## Anionic metabolites in hearts of aged male mice (negative-ion targeted assay)

Hearts from 24-month-old male C57BL/6J sham mice injected with PBS were extracted with methanol and analysed by targeted HILIC LC-MS/MS in negative ion mode. This mode captures sugar phosphates, nucleotides, organic acids, fatty acids and glutathione.

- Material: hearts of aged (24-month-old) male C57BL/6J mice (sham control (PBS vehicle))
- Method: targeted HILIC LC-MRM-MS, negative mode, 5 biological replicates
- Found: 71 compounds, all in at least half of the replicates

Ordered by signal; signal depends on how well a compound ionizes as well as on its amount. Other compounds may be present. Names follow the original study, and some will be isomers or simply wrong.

- IMP
- Glucose 6-phosphate
- Hypoxanthine
- AMP
- Lactic acid
- Glycerol 3-phosphate
- Hexose phosphate
- Ribose 5-phosphate
- Xanthine
- Phosphoethanolamine
- Glutathione
- Arachidonic acid
- Pantothenic acid
- Glutathione disulfide
- Citrulline
- Ribulose 5-phosphate
- Sedoheptulose 7-phosphate
- Adenine
- UDP-N-acetylglucosamine
- Inositol
- Glucose
- Uracil
- 3-Hydroxybutyric acid
- Linoleic acid
- Uric acid
- Fumaric acid
- Allantoin
- Lactose or Trehalose
- Cholesterol sulfate
- Azelaic acid
- N-Acetylneuraminic acid
- Pseudouridine
- 2-Hydroxyisobutyric acid or 2-Hydroxybutyric acid
- Indoxyl sulfate
- UDP-Glucose
- N-Acetylalanine
- Arabitol or Xylitol
- N-Acetylaspartylglutamic acid
- Adenylosuccinic acid
- CMP
- Palmitic acid
- Pyridoxal 5'-phosphate
- Acetylphosphate
- gamma-Aminobutyric acid
- Xanthosine
- N-Acetylglycine
- Glucosamine 6-phosphate
- 3-Hydroxyisovaleric acid
- Linolenic acid
- 2-Aminoadipic acid
- Suberic acid
- Isovalerylglycine
- Orotic acid
- Guanidoacetic acid
- ADP
- Isobutyrylglycine
- 4-Oxobutanoic acid or Acetoacetic acid or Isovaleric acid
- N-Formylmethionine
- N-Acetylglutamic acid
- Malondialdehyde
- Sucrose
- NADH
- dTMP
- trans-Aconitic acid
- Cystathionine
- N-Carbamoyl-beta-alanine
- Mannitol
- Oxaloacetic acid
- NADP+
- 3-Hydroxy-3-methylglutaric acid
- dCTP

IMP, hypoxanthine and AMP are prominent, reflecting rapid breakdown of cardiac ATP after excision as well as the purine pool itself. Glucose 6-phosphate, lactate, glycerol 3-phosphate and pentose phosphates represent glycolysis and the pentose phosphate pathway. Small amounts of sucrose, mannitol and lactose or trehalose most likely come from the diet.